Lipid composition of sciatic nerve from non-diabetic db/m control mice [1-188 of 377]

Sciatic nerves were dissected from db/m mice, the lean heterozygous controls for the leptin-receptor-deficient db/db model of type 2 diabetes. Their lipids were profiled by reversed-phase liquid chromatography–mass spectrometry in positive ion mode. Peripheral nerve is a classic site of diabetic neuropathy.

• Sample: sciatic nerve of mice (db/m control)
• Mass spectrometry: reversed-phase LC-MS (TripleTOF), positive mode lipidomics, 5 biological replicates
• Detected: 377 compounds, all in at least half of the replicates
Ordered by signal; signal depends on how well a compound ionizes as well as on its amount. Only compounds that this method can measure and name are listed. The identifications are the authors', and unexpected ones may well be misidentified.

Rank,Name
1,TG 52:4
2,PC 42:1
3,PC 32:0
4,TG 50:3
5,TG 50:4
6,TG 54:3
7,TG 52:5
8,TG 54:4
9,SM 42:2
10,TG 52:3
11,TG 52:2
12,TG 54:5
13,PE P-36:2
14,TG 50:2
15,TG 48:3
16,SM 36:1
17,TG 54:2
18,TG 48:2
19,PC 36:2
20,PC 40:1
21,SM 34:1
22,TG 50:1
23,PC 33:2
24,PE P-36:1
25,TG 54:6
26,TG 52:1
27,PE 36:2
28,PE P-34:1
29,PC 36:4
30,SM 42:1
31,TG 46:2
32,TG 48:1
33,PS 36:1
34,TG 50:5
35,PS 36:2
36,TG 52:6
37,PC 42:2
38,SM 38:1
39,TG 46:3
40,PE 34:1 or PC 31:1
41,TG 56:3
42,SM 40:1
43,PE 36:1
44,PE 36:3
45,LPC 16:0
46,PC 38:5
47,TG 53:2
48,PC 41:1
49,TG 46:1
50,LPC 18:1
51,DG 38:4
52,PC 38:1
53,TG 54:1
54,LPE 18:1
55,TG 44:2
56,TG 53:3
57,TG 54:7
58,TG 56:2
59,PC 38:4
60,PE P-38:5
61,PC 35:6 or PE 38:6
62,TG 56:4
63,LPC 24:0
64,TG 40:1
65,PC 43:1
66,LPC 18:0
67,TG 51:2
68,TG 55:3
69,TG 44:1
70,TG 51:3
71,PE 34:2
72,PE 38:4
73,TG 55:2
74,SM 40:2
75,PC 31:0
76,PE 38:5
77,PE P-38:6
78,SM 36:2
79,PE 40:7
80,TG 52:7
81,PE P-34:2
82,PC 32:2
83,DG 36:2
84,TG 53:1
85,SM 41:1
86,TG 51:1
87,TG 54:8
88,TG 42:1
89,SM 34:2
90,TG 51:4
91,TG 53:4
92,TG 48:0
93,TG 50:0
94,DG 34:2
95,TG 49:3
96,TG 56:5
97,PE 36:4
98,SM 41:2
99,TG 58:3
100,PC 40:7
101,PE 40:8
102,PC 36:0
103,SM 40:0
104,PE P-40:5
105,TG 52:0
106,TG 49:2
107,PE P-38:4
108,PE P-32:1
109,PS 38:4
110,DG 36:1
111,PE P-40:6
112,LPC 22:0
113,PC 38:3
114,PC 35:2
115,TG 56:8
116,TG 58:2
117,SM 44:2
118,PE P-36:4
119,SM 34:0
120,TG 46:0
121,PC 44:4
122,PC 28:0
123,PC 37:1
124,TG 56:7
125,TG 56:9
126,LPC P-18:0
127,TG 49:4
128,PE P-38:1
129,TG 60:3
130,SM 43:2
131,TG 58:4
132,SM 43:1
133,PE P-40:4
134,TG 56:6
135,TG 53:5
136,PE 19:1
137,SM 38:2
138,TG 49:1
139,TG 55:4
140,LPE 18:0
141,PE P-34:0
142,PE 40:5 or PC 37:5
143,TG 57:2
144,DG 38:3
145,TG 56:1
146,TG 60:4
147,TG 51:5
148,PC 38:7
149,PE 32:1
150,DG 36:4
151,PE P-38:3
152,DG 42:1
153,PE 42:2
154,LPE 16:0
155,LPC 18:2
156,SM 37:1
157,PC 32:1
158,DG 32:1
159,SM 42:4
160,PC 38:0
161,TG 54:0
162,SM 32:1
163,LPC 20:0
164,PC 40:3
165,SM 39:1
166,TG 42:0
167,DG 36:3
168,TG 40:0
169,PS 38:1
170,DG 32:2
171,SM 44:1
172,PE 40:2
173,SM 38:0
174,PC 37:4
175,PS 40:1
176,PS 35:1
177,SM 41:0
178,TG 53:6
179,PC 40:4
180,PC 42:10
181,LPC 24:1
182,PE 36:5
183,LPC 26:0
184,PE 38:7
185,TG 55:6
186,PE 38:2
187,PS 40:4
188,LPC 20:3

Triacylglycerols take many of the top places, which most likely reflects the epineurial fat that surrounds and runs within the nerve. Myelin-associated lipids are also prominent: very-long-chain sphingomyelins such as SM 42:2, plasmalogen PEs and saturated or monounsaturated long-chain PCs such as PC 42:1 and PC 40:1.